**NAD-dependent epimerase/dehydratase domain-containing protein (VIT_14s0030g02180), Vitis vinifera**

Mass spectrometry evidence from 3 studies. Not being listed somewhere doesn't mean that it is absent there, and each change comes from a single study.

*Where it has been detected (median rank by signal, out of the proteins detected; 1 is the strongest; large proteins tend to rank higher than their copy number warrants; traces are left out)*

leaf petiole (Vitis vinifera with Grapevine red blotch virus): no. 120 of 4000 (1 study)
leaf petiole: no. 150 of 3900 (1 study)
young leaf (Vitis vinifera with Grapevine red blotch virus): no. 130 of 2400 (1 study)
leaf (Vitis vinifera with Grapevine red blotch virus): no. 160 of 3000 (1 study)
young leaf: no. 140 of 2400 (1 study)
leaf: no. 160 of 2900 (1 study)
berry mesocarp: no. 260 of 1400 (1 study)
berry skin: no. 630 of 1000 (1 study)
berry skin (Vitis vinifera with Vitis berlandieri with Vitis riparia): no. 630 of 1000 (1 study)

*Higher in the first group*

post-veraison vs veraison — berry mesocarp of Niagara Rosada grapevine — 2x (n=3)